Title: Os07g0508300, Os07g0508300 protein, Oryza sativa

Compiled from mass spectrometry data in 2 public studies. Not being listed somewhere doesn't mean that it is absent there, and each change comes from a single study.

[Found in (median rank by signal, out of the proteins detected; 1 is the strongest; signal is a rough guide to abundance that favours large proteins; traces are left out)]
- shoot: rank 1500 of 4300 (1 study)
- shoot (Oryza sativa with Rhizoctonia solani): rank 1600 of 4300 (1 study)
- leaf: rank 3400 of 6200 (1 study)

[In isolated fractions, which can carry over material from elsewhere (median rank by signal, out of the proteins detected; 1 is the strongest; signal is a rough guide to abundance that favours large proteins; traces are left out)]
- shoot, extracellular vesicles: rank 950 of 3900 (1 study)
- shoot, extracellular vesicles (Oryza sativa with Rhizoctonia solani): rank 900 of 3300 (1 study)